Title: SEPHS1, Selenide, water dikinase 1 in Felis catus [A0A2I2U139]

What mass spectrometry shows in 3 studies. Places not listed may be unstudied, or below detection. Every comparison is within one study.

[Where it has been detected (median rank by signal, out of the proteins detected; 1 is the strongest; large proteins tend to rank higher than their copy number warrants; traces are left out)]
  connective tissue  rank 420 of 1800 (1 study)
  skeletal muscle  rank 650 of 2100 (1 study)
  blood serum  rank 970 of 1600 (1 study)
  oocytes  rank 1800 of 3200 (1 study)